Title: APZ42_016043 ADP-ribosylation factor GTPase activating protein 3 in Daphnia magna

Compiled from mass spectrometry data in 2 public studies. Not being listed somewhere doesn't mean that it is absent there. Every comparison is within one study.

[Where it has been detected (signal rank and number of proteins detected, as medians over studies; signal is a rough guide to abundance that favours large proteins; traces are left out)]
* whole body — #1100 of 4400 (1 study)
* gut — #1200 of 5000 (1 study)
* whole organism — #990 of 2300 (1 study)